## Histone deacetylase 3 (Hdac3), Rattus norvegicus

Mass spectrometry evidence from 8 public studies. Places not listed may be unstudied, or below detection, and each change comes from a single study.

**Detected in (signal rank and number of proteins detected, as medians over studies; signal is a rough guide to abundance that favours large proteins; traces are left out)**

  INS-1E cells: rank 1400 of 10000 (1 study)
  bone marrow mesenchymal stromal cells: rank 1600 of 7300 (1 study)
  thymus: rank 1800 of 3800 (1 study)
  INS-1 832/13 cells: rank 2200 of 3200 (1 study)
  heart primordium: rank 3900 of 7200 (1 study)
  primitive heart tube: rank 4100 of 7100 (1 study)
  frontal cortex: rank 4200 of 6700 (1 study)
  NR8383 cells: rank 4100 of 6000 (1 study)
  neurointermediate lobe of pituitary: rank 5200 of 7800 (1 study)

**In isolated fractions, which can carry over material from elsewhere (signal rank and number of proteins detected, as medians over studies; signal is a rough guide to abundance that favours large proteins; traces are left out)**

  INS-1E cells, membranes: rank 1000 of 9300 (1 study)
  INS-1E cells, nucleus: rank 1400 of 9300 (1 study)
  INS-1E cells, cytoplasm: rank 1900 of 6800 (1 study)

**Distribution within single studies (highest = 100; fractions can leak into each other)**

  fractions of INS-1E cells: membranes 100, nucleus 88, whole 69, cytoplasm 41

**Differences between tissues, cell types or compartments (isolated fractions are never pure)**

  cytoplasm vs total lysate — Rattus norvegicus INS-1E cells — 2x lower (n=3)